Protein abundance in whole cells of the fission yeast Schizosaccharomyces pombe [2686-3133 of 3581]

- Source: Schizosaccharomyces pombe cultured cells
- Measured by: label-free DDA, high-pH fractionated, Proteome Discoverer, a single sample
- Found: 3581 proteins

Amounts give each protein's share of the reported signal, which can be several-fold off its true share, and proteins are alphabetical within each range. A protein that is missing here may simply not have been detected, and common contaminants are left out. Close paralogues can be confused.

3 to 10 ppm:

| symbol | name |
| --- | --- |
| air1 | Protein air1 |
| ale1 | Lysophospholipid acyltransferase |
| alg12 | Probable Dol-P-Man:Man(7)GlcNAc(2)-PP-Dol alpha-1,6-mannosyltransferase |
| aps3 | AP-3 complex subunit sigma |
| atp10 | Probable mitochondrial ATPase complex subunit atp10 |
| avl9 | Late secretory pathway protein avl9 |
| bet1 | Protein transport protein bet1 |
| bet5 | Transport protein particle subunit bet5 |
| brr6 | Nucleus export protein brr6 |
| bye1 | Transcription factor bye1 |
| byr1 | Protein kinase byr1 |
| cdc123 | Translation initiation factor eIF2 assembly protein |
| cmp7 | Charged multivesicular body protein 7 |
| cnd2 | Condensin complex subunit 2 |
| coa3 | Cytochrome c oxidase assembly factor 3, mitochondrial |
| cog5 | Conserved oligomeric Golgi complex subunit 5 |
| coq3 | Ubiquinone biosynthesis O-methyltransferase, mitochondrial |
| cox16 | Cytochrome c oxidase assembly protein cox16, mitochondrial |
| cox20 | Cytochrome c oxidase assembly protein cox20, mitochondrial |
| ctk3 | CTD kinase subunit gamma |
| cwf23 | Pre-mRNA-splicing factor cwf23 |
| cyr1 | Adenylate cyclase |
| dbp7 | ATP-dependent RNA helicase dbp7 |
| dia4 | Serine--tRNA ligase, mitochondrial |
| dus1 | tRNA-dihydrouridine(16/17) synthase [NAD(P)(+)] |
| elp4 | Elongator complex protein 4 |
| erg24 | Delta(14)-sterol reductase erg24 |
| esc1 | Protein esc1 |
| fep1 | Iron-sensing transcriptional repressor |
| fkh2 | Fork head protein homolog 2 |
| fmp32 | Protein fmp32, mitochondrial |
| gap1 | GTPase-activating protein |
| gpa1 | Guanine nucleotide-binding protein alpha-1 subunit |
| gto2 | Glutathione S-transferase omega-like 2 |
| hst2 | NAD-dependent protein deacetylase hst2 |
| ies4 | INO80 complex subunit 4 |
| inh1 | Putative ATPase inhibitor, mitochondrial |
| irc3 | Putative mitochondrial ATP-dependent helicase irc3 |
| its3 | Phosphatidylinositol 4-phosphate 5-kinase its3 |
| kgd4 | Alpha-ketoglutarate dehydrogenase subunit 4, mitochondrial |
| knd1 | Cullin-associated NEDD8-dissociated protein 1 |
| ksh1 | Protein kish |
| lsb6 | Phosphatidylinositol 4-kinase lsb6 |
| med14 | Mediator of RNA polymerase II transcription subunit 14 |
| med17 | Mediator of RNA polymerase II transcription subunit 17 |
| med4 | Mediator of RNA polymerase II transcription subunit 4 |
| mmb1 | Microtubule-associated protein mmb1 |
| mob2 | Maintenance of ploidy protein mob2 |
| mrp17 | Small ribosomal subunit protein bS6m |
| mrpl22 | Large ribosomal subunit protein uL22m |
| msy2 | Mechanosensitive ion channel protein Msy2 |
| mug61 | Meiotically up-regulated gene 61 protein |
| ncs6 | Cytoplasmic tRNA 2-thiolation protein 1 |
| ned1 | Nuclear elongation and deformation protein 1 |
| new18 | Mitochondrial zinc maintenance protein 1, mitochondrial |
| ngg1 | SAGA complex subunit Ngg1 |
| nst1 | Stress response protein nst1 |
| omt2 | Pterin-4-alpha-carbinolamine dehydratase |
| orc3 | Origin recognition complex subunit 3 |
| orc4 | Origin recognition complex subunit 4 |
| otu1 | Putative ubiquitin thioesterase otu1 |
| otu2 | Ubiquitin thioesterase otu2 |
| P02787ups | Serotransferrin (Chain 20-698) |
| P55957ups | BH3-interacting domain death agonist (Chain 1-195) |
| pcm1 | mRNA cap guanine-N(7) methyltransferase |
| pct1 | mRNA-capping enzyme subunit beta |
| pds5 | Sister chromatid cohesion protein pds5 |
| pex6 | Peroxisomal ATPase pex6 |
| plo1 | Serine/threonine-protein kinase plo1 |
| pnc1 | Nicotinamidase |
| pof6 | F-box protein pof6 |
| pom1 | DYRK-family kinase pom1 |
| ppk18 | Serine/threonine-protein kinase ppk18 |
| ppk6 | Serine/threonine-protein kinase ppk6 |
| prp16 | Pre-mRNA-splicing factor ATP-dependent RNA helicase prp16 |
| psd2 | Phosphatidylserine decarboxylase proenzyme 2, mitochondrial |
| pth1 | Probable peptidyl-tRNA hydrolase |
| qcr10 | Cytochrome b-c1 complex subunit 10 |
| rcm1 | 25S rRNA (cytosine-C(5))-methyltransferase rcm1 |
| red1 | NURS complex subunit red1 |
| rga2 | Probable Rho-type GTPase-activating protein 2 |
| rhp7 | DNA repair protein rhp7 |
| rpc31 | DNA-directed RNA polymerase III subunit rpc31 |
| rpc53 | DNA-directed RNA polymerase III subunit rpc4 |
| sec20 | Protein transport protein sec20 |
| set1 | Histone-lysine N-methyltransferase, H3 lysine-4 specific |
| sgf29 | SAGA complex subunit Sgf29 |
| sgo2 | Shugoshin-2 |
| she9 | Sensitive to high expression protein 9 homolog, mitochondrial |
| sif3 | Sad1-interacting factor 3 |
| ski6 | Exosome complex component ski6 |
| sna41 | Cell division control protein 45 homolog |
| SPAC1327.01c | Uncharacterized transcriptional regulatory protein C1327.01c |
| SPAC17G8.02 | Uncharacterized protein C17G8.02 |
| SPAC1834.10c | Uncharacterized protein C1834.10c |
| SPAC19A8.03 | Phosphoinositide 3-phosphatase |
| SPAC19D5.02c | Uncharacterized protein C19D5.02c |
| SPAC20G8.02 | Probable phospholipase C20G8.02, mitochondrial |
| SPAC22A12.06c | Uncharacterized hydrolase C22A12.06c |
| SPAC22E12.19 | Uncharacterized protein C22E12.19 |
| SPAC24C9.02c | Putative holocytochrome-c1 synthase |
| SPAC24C9.09 | Probable threonine--tRNA ligase, mitochondrial |
| SPAC26H5.02c | ATPase WRNIP1 homolog C26H5.02c |
| SPAC27E2.06c | Probable methionine--tRNA ligase, mitochondrial |
| SPAC29B12.08 | Uncharacterized protein C29B12.08 |
| SPAC2E1P3.01 | Zinc-type alcohol dehydrogenase-like protein C2E1P3.01 |
| SPAC328.04 | Uncharacterized AAA domain-containing protein C328.04 |
| SPAC3A12.02 | Putative inorganic pyrophosphatase C3A12.02 |
| SPAC4F10.19c | Uncharacterized zinc-finger protein C4F10.19c |
| SPAC4H3.13 | EKC/KEOPS complex subunit SPAC4H3.13 |
| SPAC6B12.07c | Uncharacterized RING finger protein C6B12.07c |
| SPAC7D4.14c | Uncharacterized protein C7D4.14c |
| SPAC9G1.10c | Probable inositol polyphosphate 5-phosphatase C9G1.10c |
| SPAP8A3.10 | Protein ups1 homolog |
| SPBC106.07c | Uncharacterized protein C106.07c |
| SPBC115.02c | Uncharacterized protein C115.02c |
| SPBC1271.15c | Translation initiation factor IF-2, mitochondrial |
| SPBC14C8.15 | Probable lipase C14C8.15 |
| SPBC1683.06c | Uncharacterized protein C1683.06c |
| SPBC16A3.17c | Uncharacterized MFS-type transporter C16A3.17c |
| SPBC1703.08c | Probable 5-formyltetrahydrofolate cyclo-ligase |
| SPBC1773.03c | Uncharacterized aminotransferase C1771.03c |
| SPBC17G9.12c | CTO1 family protein C17G9.12c |
| SPBC19C7.04c | Uncharacterized protein C19C7.04c |
| SPBC20F10.03 | Uncharacterized protein C20F10.03 |
| SPBC21H7.03c | Thiamine-repressible acid phosphatase SPBC21H7.03c |
| SPBC651.07 | Uncharacterized protein SPBC651.07 |
| SPBC8E4.03 | Putative agmatinase 2 |
| SPBP35G2.02 | PITH domain-containing protein P35G2.02 |
| SPBPB10D8.02c | Uncharacterized sulfatase PB10D8.02c |
| SPCC1020.11c | ER membrane protein complex subunit 6 |
| SPCC23B6.02c | Shuttling pre-60S factor C23B6.02c |
| SPCC306.07c | Putative ribosome biogenesis protein C306.07c |
| SPCC569.05c | Uncharacterized transporter C569.05c |
| SPCC569.07 | Aromatic amino acid aminotransferase C569.07 |
| SPCC736.07c | Uncharacterized protein C736.07c |
| SPCP31B10.04 | Uncharacterized membrane protein P31B10.04 |
| srx1 | Sulfiredoxin |
| sua7 | Transcription initiation factor IIB |
| swc4 | SWR1-complex protein 4 |
| swi1 | Mating-type switching protein swi1 |
| taf3 | Transcription initiation factor TFIID subunit 3 |
| tfb2 | General transcription and DNA repair factor IIH subunit tfb2 |
| tho7 | THO complex subunit tho7 |
| tim23 | Mitochondrial import inner membrane translocase subunit tim23 |
| tmp1 | Thymidylate kinase |
| toa1 | Transcription initiation factor IIA large subunit |
| tor1 | Serine/threonine-protein kinase tor1 |
| trm11 | tRNA (guanine(10)-N(2))-methyltransferase |
| trm12 | tRNA wybutosine-synthesizing protein 2 |
| uba5 | NEDD8-activating enzyme E1 regulatory subunit |
| ubl1 | Ubiquitin-like protein 1 |
| ulp1 | Ubiquitin-like-specific protease 1 |
| upf2 | Nonsense-mediated mRNA decay protein 2 |
| usp106 | U1 snRNP-associated protein usp106 |
| vps15 | Serine/threonine-protein kinase vps15 |
| vsb1 | Vacuolar basic amino acid transporter vsb1 |
| ynd1 | Golgi apyrase |
| zas1 | Zinc finger protein zas1 |
| zds1 | Protein zds1 |

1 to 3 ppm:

| gene | protein name |
| --- | --- |
| adn1 | Adhesion defective protein 1 |
| alg5 | Dolichyl-phosphate beta-glucosyltransferase |
| alg6 | Probable dolichyl pyrophosphate Man9GlcNAc2 alpha-1,3-glucosyltransferase |
| amo1 | Nucleoporin-like protein amo1 |
| arc3 | Actin-related protein 2/3 complex subunit 3 |
| arf6 | ADP-ribosylation factor 6 |
| arg6 | Amino-acid acetyltransferase, mitochondrial |
| ark1 | Aurora kinase |
| asa1 | ASTRA-associated protein 1 |
| atg3 | Autophagy-related protein 3 |
| atg6 | Vacuolar protein sorting-associated protein atg6 |
| atg9 | Autophagy-related protein 9 |
| atl1 | Alkyltransferase-like protein 1 |
| brf1 | Transcription factor IIIB 60 kDa subunit |
| cdc1 | DNA polymerase subunit delta-2 |
| cdc11 | Septation initiation network scaffold protein cdc11 |
| cdc13 | G2/mitotic-specific cyclin cdc13 |
| cdc16 | Cell division control protein 16 |
| ceg1 | mRNA-capping enzyme subunit alpha |
| cek1 | Serine/threonine-protein kinase cek1 |
| cmk1 | Calcium/calmodulin-dependent protein kinase type I |
| csh3 | Protein csh3 |
| csk1 | Serine/threonine-protein kinase csk1 |
| csn4 | COP9 signalosome complex subunit 4 |
| csn5 | COP9 signalosome complex subunit 5 |
| cta3 | Sodium/potassium exporting P-type ATPase cta3 |
| ctf18 | Chromosome transmission fidelity protein 18 |
| cti6 | Putative histone deacetylase complex subunit cti6 |
| ctnnbl1 | Beta-catenin-like protein 1 homolog |
| cut23 | Anaphase-promoting complex subunit 8 |
| cwf20 | Pre-mRNA-splicing factor cwf20 |
| cwf21 | Pre-mRNA-splicing factor cwf21 |
| cwf24 | Pre-mRNA-splicing factor cwf24 |
| cwf7 | Pre-mRNA-splicing factor cwf7 |
| dad1 | DASH complex subunit dad1 |
| ddb1 | DNA damage-binding protein 1 |
| dis32 | DIS3-like exonuclease 2 |
| dlp1 | Decaprenyl-diphosphate synthase subunit 2 |
| dpb2 | DNA polymerase epsilon subunit B |
| dsc1 | DSC E3 ubiquitin ligase complex subunit 1 |
| eaf6 | Chromatin modification-related protein eaf6 |
| elc1 | Elongin-C |
| ell1 | RNA polymerase II elongation factor ell1 |
| erg31 | Delta(7)-sterol 5(6)-desaturase erg31 |
| erv1 | Mitochondrial FAD-linked sulfhydryl oxidase erv1 |
| erv2 | FAD-linked sulfhydryl oxidase erv2 |
| exo70 | Exocyst complex component exo70 |
| exo84 | Exocyst complex component exo84 |
| fap2 | L-saccharopine oxidase |
| fet5 | GPN-loop GTPase 3 |
| fft1 | ATP-dependent helicase fft1 |
| fta2 | Inner kinetochore subunit fta2 |
| fyv4 | Small ribosomal subunit protein mS41 |
| gaa1 | GPI transamidase component gaa1 |
| gaf1 | Transcription factor gaf1 |
| gef1 | Rho guanine nucleotide exchange factor gef1 |
| gef2 | Rho guanine nucleotide exchange factor gef2 |
| gem1 | Mitochondrial Rho GTPase 1 |
| gid1 | GID complex subunit 1 |
| gid2 | E3 ubiquitin-protein ligase gid2 |
| gle1 | mRNA export factor gle1 |
| hif2 | Set3 complex subunit hif2 |
| hsk1 | Cell cycle serine/threonine-protein kinase hsk1 |
| hsp3101 | Glutathione-independent glyoxalase hsp3101 |
| hus5 | SUMO-conjugating enzyme ubc9 |
| icp55 | Intermediate cleaving peptidase 55 |
| iec1 | INO80 complex subunit 1 |
| ies6 | Chromatin-remodeling complex subunit ies6 |
| ipi1 | Pre-rRNA-processing protein ipi1 |
| iwr1 | RNA polymerase II nuclear localization protein iwr1 |
| kap113 | Importin beta-like protein kap113 |
| kha1 | K(+)/H(+) antiporter 1 |
| krp1 | Dibasic-processing endoprotease |
| lcb4 | Sphingoid long chain base kinase 4 |
| lid2 | Lid2 complex component lid2 |
| mad2 | Mitotic spindle checkpoint component mad2 |
| mal1 | Alpha-glucosidase |
| med1 | Mediator of RNA polymerase II transcription subunit 1 |
| med15 | Mediator of RNA polymerase II transcription subunit 15 |
| med18 | Mediator of RNA polymerase II transcription subunit 18 |
| med19 | Mediator of RNA polymerase II transcription subunit 19 |
| med20 | Mediator of RNA polymerase II transcription subunit 20 |
| med21 | Mediator of RNA polymerase II transcription subunit 21 |
| mmf2 | Protein mmf2, mitochondrial |
| mnh1 | Protein mago nashi homolog |
| mpp6 | M-phase phosphoprotein 6 homolog |
| mrpl33 | Large ribosomal subunit protein uL30m |
| mrpl37 | Large ribosomal subunit protein mL54 |
| mst2 | Histone acetyltransferase mst2 |
| mug134 | mRNA stability protein mug134 |
| mug135 | Meiotically up-regulated gene 135 protein |
| mug166 | Meiotically up-regulated gene 166 protein |
| mug178 | Small ribosomal subunit protein L51-b |
| naa38 | N-alpha-acetyltransferase 38, NatC auxiliary subunit |
| ndc80 | Kinetochore protein ndc80 |
| nep1 | NEDD8-specific protease 1 |
| nep2 | NEDD8-specific protease 2 |
| new2 | Uncharacterized protein new2 |
| nse2 | E3 SUMO-protein ligase nse2 |
| oct1 | Mitochondrial intermediate peptidase |
| orc1 | Origin recognition complex subunit 1 |
| oxr1 | Oxidation resistance protein 1 |
| P08758ups | Annexin A5 (Chain 2-320) |
| P61769ups | Beta-2-microglobulin (Chain 21-119) |
| pca1 | Metacaspase-1 |
| pcf1 | Chromatin assembly factor 1 subunit A |
| pcf2 | Chromatin assembly factor 1 subunit B |
| pcr1 | Transcription factor pcr1 |
| pex5 | Peroxisomal targeting signal receptor |
| pex7 | Peroxisomal targeting signal 2 receptor |
| pgs1 | CDP-diacylglycerol--glycerol-3-phosphate 3-phosphatidyltransferase |
| pi028 | Uncharacterized protein P22H7.03 |
| pi067 | Uncharacterized transcriptional regulatory protein C27B12.11c |
| pmh1 | RNA polymerase II transcription factor B subunit 3 |
| png1 | Peptide-N(4)-(N-acetyl-beta-glucosaminyl)asparagine amidase |
| png2 | Chromatin modification-related protein png2 |
| pnk1 | Bifunctional polynucleotide phosphatase/kinase |
| pof1 | F-box/WD repeat-containing protein pof1 |
| pof10 | F-box/WD repeat-containing protein pof10 |
| ppc89 | Spindle pole body protein ppc89 |
| ppk22 | Serine/threonine-protein kinase ppk22 |
| ppk23 | Serine/threonine-protein kinase ppk23 |
| ppk25 | Serine/threonine-protein kinase ppk25 |
| ppm2 | tRNA wybutosine-synthesizing protein 4 |
| ppr6 | Pentatricopeptide repeat-containing protein 6, mitochondrial |
| prp3 | U4/U5/U6 small nuclear ribonucleoprotein prp3 |
| psl1 | PHO85 cyclin-like protein psl1 |
| pso2 | DNA cross-link repair protein pso2/snm1 |
| ptb1 | Geranylgeranyl transferase type-2 subunit beta |
| ptl1 | Triacylglycerol lipase ptl1 |
| ptr8 | General transcription and DNA repair factor IIH helicase/translocase subunit XPB |
| pxa1 | PXA domain protein 1 |
| rad16 | DNA repair protein rad16 |
| ral2 | Protein ral2 |
| rex2 | Probable oligoribonuclease |
| rga5 | Rho-GTPase-activating protein 5 |
| rho2 | GTP-binding protein rho2 |
| rhp16 | ATP-dependent helicase rhp16 |
| rib2 | Diaminohydroxyphosphoribosylamino-pyrimidine deaminase |
| rmi1 | RecQ-mediated genome instability protein 1 |
| rpa12 | DNA-directed RNA polymerase I subunit RPA12 |
| rpc17 | DNA-directed RNA polymerase III subunit rpc9 |
| rrd1 | Serine/threonine-protein phosphatase 2A activator 1 |
| rrp46 | Exosome complex component rrp46 |
| rsm27 | Small ribosomal subunit protein mS33 |
| rst2 | Zinc finger protein rst2 |
| rxt3 | Transcriptional regulatory protein rxt3 |
| sad1 | Spindle pole body-associated protein sad1 |
| sak1 | Protein sak1 |
| sat1 | Protein sat1 |
| scp1 | Sterol regulatory element-binding protein cleavage-activating protein |
| scr1 | DNA-binding protein scr1 |
| sdc1 | Set1 complex component sdc1 |
| sds3 | Transcriptional regulatory protein sds3 |
| sec9 | Protein transport protein sec9 |
| sfc9 | Putative transcription factor tau subunit sfc9 |
| shg1 | Set1 complex component shg1 |
| slm5 | Asparagine--tRNA ligase, mitochondrial |
| slm9 | Histone transcription regulator slm9 |
| smc6 | Structural maintenance of chromosomes protein 6 |
| snf30 | SWI/SNF chromatin-remodeling complex subunit snf30 |
| snf59 | SWI/SNF global transcription activator complex subunit snf59 |
| snu23 | U4/U6.U5 small nuclear ribonucleoprotein component snu23 |
| snx12 | Sorting nexin-12 |
| sod22 | Probable Na(+)/H(+) antiporter C3A11.09 |
| SPAC105.03c | Uncharacterized transcriptional regulatory protein C105.03c |
| SPAC10F6.04 | RCC1 repeat-containing protein C10F6.04 |
| SPAC11D3.18c | Uncharacterized transporter C11D3.18C |
| SPAC11E3.11c | PH and SEC7 domain-containing protein C11E3.11c |
| SPAC1296.05c | Uncharacterized cyclin-L1-like protein C1296.05c |
| SPAC15E1.10 | Silencing boundary-establishment protein FUB1-like protein |
| SPAC16A10.03c | Pep5-like zinc finger protein C16A10.03c |
| SPAC16E8.13 | RING finger protein ETP1 homolog |
| SPAC1783.01 | Uncharacterized FAD-binding protein C1783.01 |
| SPAC17A5.09c | Uncharacterized protein C17A5.09c |
| SPAC17G6.03 | Uncharacterized protein C17G6.03 |
| SPAC18B11.11 | Uncharacterized protein C18B11.11 |
| SPAC1A6.01c | RQC trigger complex subunit RQT4 homolog |
| SPAC1B1.04c | PAB-dependent poly(A)-specific ribonuclease subunit pan3-like |
| SPAC1B3.10c | Uncharacterized Sel1-like repeat-containing protein C1B3.10c |
| SPAC1F12.08 | Uncharacterized protein C1F12.08 |
| SPAC1F3.03 | Uncharacterized protein C1F3.03 |
| SPAC22A12.14c | BSD domain-containing protein C22A12.14c |
| SPAC22E12.02 | Uncharacterized RNA-binding protein C22E12.02 |
| SPAC23A1.02c | Uncharacterized protein C23A1.02c |
| SPAC24H6.08 | Uncharacterized protein C24H6.08 |
| SPAC27E2.01 | Uncharacterized glycosyl hydrolase C27E2.01 |
| SPAC2E11.09 | Uncharacterized protein UNK4.09 |
| SPAC2E11.13c | Obg-like ATPase homolog |
| SPAC31A2.10 | Uncharacterized protein C31A2.10 |
| SPAC31A2.12 | Arrestin domain-containing protein C31A2.12 |
| SPAC32A11.02c | Putative cell signaling protein |
| SPAC343.17c | Uncharacterized WD repeat-containing protein C343.17c |
| SPAC3A12.04c | Probable ribonuclease P protein subunit 3 |
| SPAC3H1.10 | Glutathione gamma-glutamylcysteinyltransferase |
| SPAC4A8.10 | Putative lipase C4A8.10 |
| SPAC4F10.18 | Uncharacterized WD repeat-containing protein C4F10.18 |
| SPAC57A10.08c | Abhydrolase domain-containing protein C57A10.08c |
| SPAC5H10.12c | Uncharacterized protein C5H10.12c |
| SPAC607.08c | Uncharacterized membrane protein C6F6.13c |
| SPAC6C3.09 | Uncharacterized protein C6C3.09 |
| SPAC7D4.05 | Putative uncharacterized hydrolase C7D4.05 |
| SPAC959.06c | Uncharacterized protein C959.06c |
| SPAPB1E7.01c | Uncharacterized protein PB1E7.01c |
| SPAPB1E7.04c | Chitinase-like protein PB1E7.04c |
| SPAPB1E7.11c | Uncharacterized protein PB1E7.11c |
| SPAPB24D3.01 | Uncharacterized transcriptional regulatory protein PB24D3.01 |
| SPBC1198.07c | Putative mannan endo-1,6-alpha-mannosidase C1198.07c |
| SPBC13E7.03c | RNA-binding protein vts1 |
| SPBC1683.02 | Uncharacterized deaminase C1683.02 |
| SPBC1683.05 | Uncharacterized permease C1683.05 |
| SPBC16A3.16 | Mitochondrial protein pet191 homolog |
| SPBC16E9.15 | Uncharacterized protein C16E9.15 |
| SPBC16G5.16 | Putative transcriptional regulatory protein C16G5.16 |
| SPBC16H5.13 | Uncharacterized WD repeat-containing protein C16H5.13 |
| SPBC1703.11 | OPA3-like protein |
| SPBC19C2.15c | Probable very-long-chain (3R)-3-hydroxyacyl-CoA dehydratase |
| SPBC1A4.09c | Uncharacterized protein C1A4.11c |
| SPBC21B10.02 | Uncharacterized protein C21B10.02 |
| SPBC24C6.03 | Probable proline--tRNA ligase, mitochondrial |
| SPBC25H2.15 | Probable 20S rRNA accumulation protein 4 |
| SPBC26H8.05c | Putative serine/threonine-protein phosphatase C26H8.05c |
| SPBC2A9.07c | PARP-type zinc finger-containing protein C2A9.07c |
| SPBC2A9.11c | THP3 homolog C2A9.11c |
| SPBC2D10.04 | Putative arrestin-related trafficking adapter C2D10.04 |
| SPBC2D10.19c | Uncharacterized protein C2D10.19c |
| SPBC2G2.14 | Uncharacterized protein C2G2.14 |
| SPBC30B4.02c | G-patch and R3H domain-containing protein C30B4.02c |
| SPBC337.11 | Zinc-type alcohol dehydrogenase-like protein C337.11 |
| SPBC365.09c | KIN17-like protein |
| SPBC3E7.11c | Uncharacterized J domain-containing protein C3E7.11c |
| SPBC418.02 | N-terminal acetyltransferase A complex subunit-like protein C418.02 |
| SPBC4F6.11c | Asparagine synthetase domain-containing protein C4F6.11c |
| SPBC577.11 | Uncharacterized protein C577.11 |
| SPBC83.09c | LIN1-like protein |
| SPBP23A10.03c | Succinate dehydrogenase assembly factor 3, mitochondrial |
| SPBP23A10.06 | Uncharacterized mitochondrial carrier P23A10.06 |
| SPBP8B7.02 | Uncharacterized protein P8B7.02 |
| SPBP8B7.23 | Uncharacterized RING finger protein P8B7.23 |
| SPBPB2B2.09c | Probable 2-dehydropantoate 2-reductase |
| SPCC1183.03c | Frataxin homolog, mitochondrial |
| SPCC1235.04c | Probable FAD synthase |
| SPCC126.01c | Uncharacterized WD repeat-containing protein C126.01c |
| SPCC1442.03 | Uncharacterized mitochondrial carrier C1442.03 |
| SPCC1494.09c | Uncharacterized protein C1494.09c |
| SPCC1620.12c | Putative GTPase-activating protein C1620.12c |
| SPCC16C4.02c | Uncharacterized protein C16C4.02c |
| SPCC1739.04c | Uncharacterized protein C1739.04c |
| SPCC18.02 | Uncharacterized MFS-type transporter C18.02 |
| SPCC18.10 | Putative pyridoxal kinase C18.10 |
| SPCC191.08 | LTO1 family protein C191.08 |
| SPCC320.03 | Uncharacterized transcriptional regulatory protein C320.03 |
| SPCC576.05 | SAC3 family protein 1 |
| SPCC613.03 | Uncharacterized calcium-binding protein C613.03 |
| SPCC777.02 | Uncharacterized transcriptional regulatory protein C777.02 |
| SPCC825.05c | PWI domain-containing protein C825.05c |
| SPCC965.13 | Uncharacterized transporter C965.13 |
| spt20 | SAGA complex subunit Spt20 |
| sst2 | AMSH-like protease sst2 |
| sst6 | ESCRT-I complex subunit vps23 |
| swc5 | SWR1-complex protein 5 |
| syf2 | Pre-mRNA-splicing factor syf2 |
| tam1 | Uncharacterized protein tam1 |
| tam10 | Uncharacterized protein tam10 |
| tam41 | Phosphatidate cytidylyltransferase, mitochondrial |
| taz1 | Telomere length regulator taz1 |
| tfb4 | General transcription and DNA repair factor IIH subunit tfb4 |
| thg1 | tRNA(His) guanylyltransferase |
| thi1 | Thiamine repressible genes regulatory protein thi1 |
| tim22 | Mitochondrial import inner membrane translocase subunit tim22 |
| tip20 | Protein transport protein tip20 |
| tms1 | Sorbitol dehydrogenase |
| trm140 | tRNA N(3)-methylcytidine methyltransferase trm140 |
| trm8 | tRNA (guanine-N(7)-)-methyltransferase |
| trs23 | Transport protein particle subunit trs23 |
| trs85-2 | Transport protein particle subunit trs85-2 |
| tti1 | TEL2-interacting protein 1 |
| ubp10 | Probable mRNA-splicing protein ubp10 |
| ubp11 | Ubiquitin carboxyl-terminal hydrolase 11 |
| ubp9 | Probable ubiquitin carboxyl-terminal hydrolase 9 |
| usp101 | U1 small nuclear ribonucleoprotein 70 kDa homolog |
| var1 | Small ribosomal subunit protein uS3m |
| vid21 | Chromatin modification-related protein vid21 |
| vps55 | Vacuolar protein sorting-associated protein 55 |
| yea4 | UDP-N-acetylglucosamine transporter yea4 |
| yos9 | Protein OS-9 homolog |
| yth1 | mRNA 3'-end-processing protein yth1 |
| yvh1 | Tyrosine-protein phosphatase yvh1 |